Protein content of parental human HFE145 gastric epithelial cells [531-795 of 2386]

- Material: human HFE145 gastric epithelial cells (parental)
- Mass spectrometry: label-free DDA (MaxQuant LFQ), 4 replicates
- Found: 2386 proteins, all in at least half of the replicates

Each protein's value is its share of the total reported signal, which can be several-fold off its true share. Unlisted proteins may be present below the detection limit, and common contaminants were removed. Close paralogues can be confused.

gene name	protein id	protein name	abundance (ppm)	found in
TJP2	Q9UDY2	Tight junction protein 2	290	4/4
ANXA7	P20073	Annexin A7	290	4/4
SURF4	O15260	Surfeit locus protein 4	290	4/4
RAB13	P51153	Ras-related protein Rab-13	290	4/4
UCHL1	P09936	Ubiquitin carboxyl-terminal hydrolase isozyme L1	290	4/4
HNRNPA1/HNRNPA1L2/HNRNPA1L3	P09651	Heterogeneous nuclear ribonucleoprotein A1	290	4/4
RRAS	P10301	Ras-related protein R-Ras	290	4/4
NUDC	Q9Y266	Nuclear migration protein nudC	290	4/4
CAPZA2	P47755	F-actin-capping protein subunit alpha-2	290	4/4
ATP13A1	Q9HD20	Endoplasmic reticulum transmembrane helix translocase	290	4/4
MMP14	P50281	Matrix metalloproteinase-14	290	4/4
PLOD1	Q02809	Procollagen-lysine,2-oxoglutarate 5-dioxygenase 1	290	4/4
CALU	O43852	Calumenin	290	4/4
ARL8B	Q9NVJ2	ADP-ribosylation factor-like protein 8B	290	4/4
YWHAH	Q04917	14-3-3 protein eta	280	4/4
EIF3B	P55884	Eukaryotic translation initiation factor 3 subunit B	280	4/4
PLIN3	O60664	Perilipin-3	280	4/4
ERBIN	Q96RT1	Erbin	280	4/4
ATXN2L	Q8WWM7	Ataxin-2-like protein	280	4/4
HMGB2	P26583	High mobility group protein B2	280	4/4
PICALM	Q13492	Phosphatidylinositol-binding clathrin assembly protein	280	4/4
SCAMP3	O14828	Secretory carrier-associated membrane protein 3	280	4/4
MBOAT7	Q96N66	Membrane-bound acylglycerophosphatidylinositol O-acyltransferase MBOAT7	280	4/4
DNAJC13	O75165	DnaJ homolog subfamily C member 13	280	4/4
ATP5MF	P56134	ATP synthase F(0) complex subunit f, mitochondrial	280	4/4
COX6C	P09669	Cytochrome c oxidase subunit 6C	280	4/4
TMPO	P42166	Lamina-associated polypeptide 2, isoform alpha	280	4/4
DHCR24	Q15392	Delta(24)-sterol reductase	280	4/4
PDLIM7	Q9NR12	PDZ and LIM domain protein 7	280	4/4
PPP1R18	Q6NYC8	Phostensin	280	4/4
GNB4	Q9HAV0	Guanine nucleotide-binding protein subunit beta-4	280	4/4
SHMT2	P34897	Serine hydroxymethyltransferase, mitochondrial	280	4/4
POFUT1	Q9H488	GDP-fucose protein O-fucosyltransferase 1	280	4/4
UNC45A	Q9H3U1	Protein unc-45 homolog A	270	4/4
RUVBL1	Q9Y265	RuvB-like 1	270	4/4
SEC23A	Q15436	Protein transport protein Sec23A	270	4/4
RPL37A	P61513	Large ribosomal subunit protein eL43	270	4/4
P4HA1	P13674	Prolyl 4-hydroxylase subunit alpha-1	270	4/4
ACAT1	P24752	Acetyl-CoA acetyltransferase, mitochondrial	270	4/4
TIMP2	P16035	Metalloproteinase inhibitor 2	270	3/4
SLC39A14	Q15043	Metal cation symporter ZIP14	270	4/4
NMT1	P30419	Glycylpeptide N-tetradecanoyltransferase 1	270	4/4
LIMS1	P48059	LIM and senescent cell antigen-like-containing domain protein 1	270	4/4
PDLIM4	P50479	PDZ and LIM domain protein 4	270	4/4
RPS24	P62847	Small ribosomal subunit protein eS24	270	4/4
PRPS1	P60891	Ribose-phosphate pyrophosphokinase 1	270	4/4
OSBPL8	Q9BZF1	Oxysterol-binding protein-related protein 8	270	4/4
DHX9	Q08211	ATP-dependent RNA helicase A	270	4/4
EGFR	P00533	Epidermal growth factor receptor	260	4/4
TXNDC5	Q8NBS9	Thioredoxin domain-containing protein 5	260	4/4
SDHB	P21912	Succinate dehydrogenase [ubiquinone] iron-sulfur subunit, mitochondrial	260	4/4
FARSA	Q9Y285	Phenylalanine--tRNA ligase alpha subunit	260	4/4
PRDX6	P30041	Peroxiredoxin-6	260	4/4
JUP	P14923	Junction plakoglobin	260	4/4
EIF2S2	P20042	Eukaryotic translation initiation factor 2 subunit 2	260	4/4
MAP2K1	Q02750	Dual specificity mitogen-activated protein kinase kinase 1	260	4/4
DNAJC7	Q99615	DnaJ homolog subfamily C member 7	260	4/4
EIF3L	Q9Y262	Eukaryotic translation initiation factor 3 subunit L	260	4/4
LASP1	Q14847	LIM and SH3 domain protein 1	250	4/4
UQCRB	P14927	Cytochrome b-c1 complex subunit 7	250	4/4
GFPT2	O94808	Glutamine--fructose-6-phosphate aminotransferase [isomerizing] 2	250	4/4
DDX46	A0A0C4DG89	Probable ATP-dependent RNA helicase DDX46	250	4/4
ARHGAP1	Q07960	Rho GTPase-activating protein 1	250	4/4
STAU1	O95793	Double-stranded RNA-binding protein Staufen homolog 1	250	4/4
B4DLN1	B4DLN1	Mitochondrial dicarboxylate carrier	250	4/4
TWF1	Q12792	Twinfilin-1	250	4/4
TMEM109	Q9BVC6	Voltage-gated monoatomic cation channel TMEM109	250	3/4
GNS	P15586	N-acetylglucosamine-6-sulfatase	250	4/4
EIF4A3	P38919	Eukaryotic initiation factor 4A-III	250	4/4
H1-5	P16401	Histone H1.5	250	4/4
HMOX2	P30519	Heme oxygenase 2	250	4/4
ARCN1	P48444	Coatomer subunit delta	250	4/4
YKT6	O15498	Synaptobrevin homolog YKT6	250	4/4
TBL2	Q9Y4P3	Transducin beta-like protein 2	250	4/4
FLOT2	Q14254	Flotillin-2	250	4/4
CALM3/CALM2/CALM1	P0DP25	Calmodulin-3	250	4/4
ACLY	P53396	ATP-citrate synthase	250	4/4
CD2AP	Q9Y5K6	CD2-associated protein	250	4/4
SAMM50	Q9Y512	Sorting and assembly machinery component 50 homolog	250	4/4
SSR1	P43307	Translocon-associated protein subunit alpha	250	4/4
HNRNPM	P52272	Heterogeneous nuclear ribonucleoprotein M	240	4/4
ABCD3	P28288	ATP-binding cassette sub-family D member 3	240	4/4
TFAM	Q00059	Transcription factor A, mitochondrial	240	4/4
PLS3	P13797	Plastin-3	240	4/4
CYC1	P08574	Cytochrome c1, heme protein, mitochondrial	240	4/4
MANF	P55145	Mesencephalic astrocyte-derived neurotrophic factor	240	4/4
CDV3	Q9UKY7	Protein CDV3 homolog	240	4/4
H3C15	Q71DI3	Histone H3.2	240	2/4
DAD1	P61803	Dolichyl-diphosphooligosaccharide--protein glycosyltransferase subunit DAD1	240	4/4
EIF4G2	P78344	Eukaryotic translation initiation factor 4 gamma 2	240	4/4
ZMPSTE24	O75844	CAAX prenyl protease 1 homolog	240	4/4
PPP1CB	P62140	Serine/threonine-protein phosphatase PP1-beta catalytic subunit	240	4/4
HNRNPC	P07910	Heterogeneous nuclear ribonucleoproteins C1/C2	240	4/4
CCDC124	Q96CT7	Coiled-coil domain-containing protein 124	240	4/4
COMT	P21964	Catechol O-methyltransferase	240	4/4
TMCO1	Q9UM00	Calcium load-activated calcium channel	240	4/4
CD47	Q08722	Leukocyte surface antigen CD47	240	4/4
SLC25A1	P53007	Tricarboxylate transport protein, mitochondrial	240	4/4
EPHX1	P07099	Epoxide hydrolase 1	240	4/4
DST	Q03001	Dystonin	240	4/4
DDX5	P17844	Probable ATP-dependent RNA helicase DDX5	240	4/4
ICAM1	P05362	Intercellular adhesion molecule 1	240	4/4
SCRIB	Q14160	Protein scribble homolog	230	4/4
DBN1	Q16643	Drebrin	230	4/4
COPB2	P35606	Coatomer subunit beta'	230	4/4
ATP5MK	Q96IX5	ATP synthase F(0) complex subunit k, mitochondrial	230	4/4
EIF4B	P23588	Eukaryotic translation initiation factor 4B	230	4/4
ANLN	Q9NQW6	Anillin	230	4/4
OPA1	O60313	Dynamin-like GTPase OPA1, mitochondrial	230	4/4
DNAJC11	Q9NVH1	DnaJ homolog subfamily C member 11	230	4/4
ILVBL	A1L0T0	2-hydroxyacyl-CoA lyase 2	230	4/4
PCMT1	P22061	Protein-L-isoaspartate(D-aspartate) O-methyltransferase	230	4/4
TMEM263	Q8WUH6	Transmembrane protein 263	230	4/4
ST13/ST13P5/ST13P4	P50502	Hsc70-interacting protein	230	4/4
ATP6V1B2	P21281	V-type proton ATPase subunit B, brain isoform	230	4/4
FKBP3	Q00688	Peptidyl-prolyl cis-trans isomerase FKBP3	230	4/4
LAMP1	P11279	Lysosome-associated membrane glycoprotein 1	230	4/4
H3-7	Q5TEC6	Histone H3-7	230	4/4
AHSA1	O95433	Activator of 90 kDa heat shock protein ATPase homolog 1	230	4/4
RCC2	Q9P258	Protein RCC2	230	4/4
DSG2	Q14126	Desmoglein-2	230	4/4
UTRN	P46939	Utrophin	230	4/4
FUS	P35637	RNA-binding protein FUS	230	4/4
HNRNPH1	P31943	Heterogeneous nuclear ribonucleoprotein H	220	4/4
DLD	P09622	Dihydrolipoyl dehydrogenase, mitochondrial	220	4/4
LONP1	P36776	Lon protease homolog, mitochondrial	220	4/4
MESD	Q14696	LRP chaperone MESD	220	4/4
LAMTOR1	Q6IAA8	Ragulator complex protein LAMTOR1	220	4/4
DSP	P15924	Desmoplakin	220	4/4
CHMP4B	Q9H444	Charged multivesicular body protein 4b	220	4/4
NAPA	P54920	Alpha-soluble NSF attachment protein	220	4/4
NDUFS2	O75306	NADH dehydrogenase [ubiquinone] iron-sulfur protein 2, mitochondrial	220	4/4
RTRAF	Q9Y224	RNA transcription, translation and transport factor protein	220	4/4
PIGS	Q96S52	GPI-anchor transamidase component PIGS	220	4/4
PALLD	Q8WX93	Palladin	220	4/4
SERPINE1	P05121	Plasminogen activator inhibitor 1	220	4/4
TMED4	Q7Z7H5	Transmembrane emp24 domain-containing protein 4	220	4/4
ISG15	P05161	Ubiquitin-like protein ISG15	220	4/4
ERGIC1	Q969X5	Endoplasmic reticulum-Golgi intermediate compartment protein 1	210	4/4
MT-CO2	P00403	Cytochrome c oxidase subunit 2	210	4/4
NDUFA9	Q16795	NADH dehydrogenase [ubiquinone] 1 alpha subcomplex subunit 9, mitochondrial	210	4/4
PI4K2A	Q9BTU6	Phosphatidylinositol 4-kinase type 2-alpha	210	4/4
PRDX5	P30044	Peroxiredoxin-5, mitochondrial	210	4/4
ATP2B4	P23634	Plasma membrane calcium-transporting ATPase 4	210	4/4
RTN3	O95197	Reticulon-3	210	4/4
TPM4	P67936	Tropomyosin alpha-4 chain	210	4/4
ATP6V1A	P38606	V-type proton ATPase catalytic subunit A	210	4/4
CISD2	Q8N5K1	CDGSH iron-sulfur domain-containing protein 2	210	4/4
PLOD2	O00469	Procollagen-lysine,2-oxoglutarate 5-dioxygenase 2	210	4/4
RFTN1	Q14699	Raftlin	210	4/4
COL6A2	P12110	Collagen alpha-2(VI) chain	210	4/4
NCAPG	Q9BPX3	Condensin complex subunit 3	210	4/4
COL1A2	P08123	Collagen alpha-2(I) chain	210	4/4
SEC24C	P53992	Protein transport protein Sec24C	210	4/4
ABCC1	P33527	Multidrug resistance-associated protein 1	210	4/4
RSU1	Q15404	Ras suppressor protein 1	210	4/4
PSMD2	Q13200	26S proteasome non-ATPase regulatory subunit 2	210	4/4
AFG3L2	Q9Y4W6	Mitochondrial inner membrane m-AAA protease component AFG3L2	210	4/4
DYNC1LI2	O43237	Cytoplasmic dynein 1 light intermediate chain 2	210	4/4
SNTB2	Q13425	Beta-2-syntrophin	210	4/4
PSME2	Q9UL46	Proteasome activator complex subunit 2	210	4/4
IGF2R	P11717	Cation-independent mannose-6-phosphate receptor	210	4/4
ATP1B1	P05026	Sodium/potassium-transporting ATPase subunit beta-1	200	4/4
SQSTM1	Q13501	Sequestosome-1	200	4/4
CAPNS1	P04632	Calpain small subunit 1	200	4/4
YARS1	P54577	Tyrosine--tRNA ligase, cytoplasmic	200	4/4
RPS27	P42677	Small ribosomal subunit protein eS27	200	4/4
CPT1A	P50416	Carnitine O-palmitoyltransferase 1, liver isoform	200	4/4
SEC63	Q9UGP8	Translocation protein SEC63 homolog	200	4/4
TNPO1	Q92973	Transportin-1	200	4/4
TUBA1C	Q9BQE3	Tubulin alpha-1C chain	200	4/4
EIF3E	P60228	Eukaryotic translation initiation factor 3 subunit E	200	4/4
SUB1	P53999	Activated RNA polymerase II transcriptional coactivator p15	200	4/4
STXBP1	P61764	Syntaxin-binding protein 1	200	4/4
NDUFS3	O75489	NADH dehydrogenase [ubiquinone] iron-sulfur protein 3, mitochondrial	200	4/4
MYADM	Q96S97	Myeloid-associated differentiation marker	200	4/4
PGRMC1	O00264	Membrane-associated progesterone receptor component 1	200	4/4
SEC22B	O75396	Vesicle-trafficking protein SEC22b	200	4/4
RDX	P35241	Radixin	200	4/4
PAFAH1B1	P43034	Platelet-activating factor acetylhydrolase IB subunit beta	200	4/4
NUP93	Q8N1F7	Nuclear pore complex protein Nup93	200	4/4
COX5B	P10606	Cytochrome c oxidase subunit 5B, mitochondrial	200	4/4
HUWE1	Q7Z6Z7	E3 ubiquitin-protein ligase HUWE1	200	4/4
GFPT1	Q06210	Glutamine--fructose-6-phosphate aminotransferase [isomerizing] 1	200	4/4
CAVIN3	Q969G5	Caveolae-associated protein 3	200	4/4
SEC23B	Q15437	Protein transport protein Sec23B	200	4/4
PGD	P52209	6-phosphogluconate dehydrogenase, decarboxylating	200	4/4
NDUFB10	O96000	NADH dehydrogenase [ubiquinone] 1 beta subcomplex subunit 10	200	4/4
KRAS	P01116	GTPase KRas	200	4/4
LIN7C	Q9NUP9	Protein lin-7 homolog C	200	4/4
ATP5PD	O75947	ATP synthase peripheral stalk subunit d, mitochondrial	190	4/4
IGF2BP3	O00425	Insulin-like growth factor 2 mRNA-binding protein 3	190	4/4
FNDC3B	Q53EP0	Fibronectin type III domain-containing protein 3B	190	4/4
AKAP12	Q02952	A-kinase anchor protein 12	190	4/4
PARVA	Q9NVD7	Alpha-parvin	190	4/4
SGPL1	O95470	Sphingosine-1-phosphate lyase 1	190	4/4
MICALL1	Q8N3F8	MICAL-like protein 1	190	4/4
ACTA1/ACTC1/ACTG2/…	P68133	Actin, alpha skeletal muscle	190	4/4
DRG1	Q9Y295	Developmentally-regulated GTP-binding protein 1	190	4/4
SRC	P12931	Proto-oncogene tyrosine-protein kinase Src	190	4/4
AHCY	P23526	Adenosylhomocysteinase	190	4/4
BIN1	O00499	Myc box-dependent-interacting protein 1	190	4/4
ARHGAP17	Q68EM7	Rho GTPase-activating protein 17	190	4/4
RANBP1	P43487	Ran-specific GTPase-activating protein	190	4/4
SSRP1	Q08945	FACT complex subunit SSRP1	190	4/4
EIF3H	O15372	Eukaryotic translation initiation factor 3 subunit H	190	4/4
DNMBP	Q6XZF7	Dynamin-binding protein	190	4/4
SCARB2	Q14108	Lysosome membrane protein 2	190	4/4
ALDH18A1	P54886	Delta-1-pyrroline-5-carboxylate synthase	190	4/4
DARS1	P14868	Aspartate--tRNA ligase, cytoplasmic	190	4/4
PTGES3	Q15185	Prostaglandin E synthase 3	190	4/4
TUBG1/TUBG2	P23258	Tubulin gamma-1 chain	190	4/4
MYO18A	Q92614	Unconventional myosin-XVIIIa	180	4/4
BZW1	Q7L1Q6	eIF5-mimic protein 2	180	4/4
AIFM1	O95831	Apoptosis-inducing factor 1, mitochondrial	180	4/4
SEC31A	O94979	Protein transport protein Sec31A	180	4/4
EMD	P50402	Emerin	180	4/4
PSMD8	P48556	26S proteasome non-ATPase regulatory subunit 8	180	4/4
TAGLN	Q01995	Transgelin	180	4/4
TUBA1A/TUBA3D/TUBA3C/…	Q71U36	Tubulin alpha-1A chain	180	4/4
VPS33A	Q96AX1	Vacuolar protein sorting-associated protein 33A	180	4/4
PABPC4	Q13310	Polyadenylate-binding protein 4	180	4/4
PFDN2	Q9UHV9	Prefoldin subunit 2	180	4/4
RACGAP1	Q9H0H5	Rac GTPase-activating protein 1	180	4/4
MAP1A	P78559	Microtubule-associated protein 1A	180	4/4
NHERF1	O14745	Na(+)/H(+) exchange regulatory cofactor NHE-RF1	180	4/4
DDX1	Q92499	ATP-dependent RNA helicase DDX1	180	4/4
G6PD	P11413	Glucose-6-phosphate 1-dehydrogenase	180	4/4
SH3KBP1	Q96B97	SH3 domain-containing kinase-binding protein 1	180	4/4
EBP	Q15125	3-beta-hydroxysteroid-Delta(8),Delta(7)-isomerase	180	4/4
CAPN2	P17655	Calpain-2 catalytic subunit	180	4/4
PRRC2C	Q9Y520	Protein PRRC2C	180	4/4
ZW10	O43264	Centromere/kinetochore protein zw10 homolog	180	4/4
OCIAD1	Q9NX40	OCIA domain-containing protein 1	180	4/4
PLXNB2	O15031	Plexin-B2	180	4/4
SFXN3	Q9BWM7	Sideroflexin-3	180	4/4
NAP1L1	P55209	Nucleosome assembly protein 1-like 1	180	4/4
SRP72	O76094	Signal recognition particle subunit SRP72	180	4/4
RALB	P11234	Ras-related protein Ral-B	180	4/4
DOCK10	Q96BY6	Dedicator of cytokinesis protein 10	180	4/4
SPCS1	Q9Y6A9	Signal peptidase complex subunit 1	180	4/4
TRIM28	Q13263	Transcription intermediary factor 1-beta	180	4/4
DPM1	O60762	Dolichol-phosphate mannosyltransferase subunit 1	180	4/4
GLUD1/GLUD2	P00367	Glutamate dehydrogenase 1, mitochondrial	180	4/4
SEMA7A	O75326	Semaphorin-7A	180	4/4
BAG2	O95816	BAG family molecular chaperone regulator 2	180	4/4
CPNE3	O75131	Copine-3	180	4/4
NQO1	P15559	NAD(P)H dehydrogenase [quinone] 1	180	4/4
ETFB	P38117	Electron transfer flavoprotein subunit beta	180	4/4
RCN1	Q15293	Reticulocalbin-1	180	4/4
ATP6V0A1	Q93050	V-type proton ATPase 116 kDa subunit a 1	180	4/4
SYPL1	Q16563	Synaptophysin-like protein 1	170	4/4
UPF1	Q92900	Regulator of nonsense transcripts 1	170	4/4
IGF2BP1	Q9NZI8	Insulin-like growth factor 2 mRNA-binding protein 1	170	4/4
SCCPDH	Q8NBX0	Saccharopine dehydrogenase-like oxidoreductase	170	4/4
GMPS	P49915	GMP synthase [glutamine-hydrolyzing]	170	4/4
MARCKS	P29966	Myristoylated alanine-rich C-kinase substrate	170	4/4
UMPS	P11172	Uridine 5'-monophosphate synthase	170	4/4
CD9	P21926	CD9 antigen	170	4/4
RAB18	Q9NP72	Ras-related protein Rab-18	170	4/4
MDH1	P40925	Malate dehydrogenase, cytoplasmic	170	4/4
DNAJA2	O60884	DnaJ homolog subfamily A member 2	170	4/4
ATAD3A	Q9NVI7	ATPase family AAA domain-containing protein 3A	170	4/4
PRDX3	P30048	Thioredoxin-dependent peroxide reductase, mitochondrial	170	4/4
NSDHL	Q15738	Sterol-4-alpha-carboxylate 3-dehydrogenase, decarboxylating	170	4/4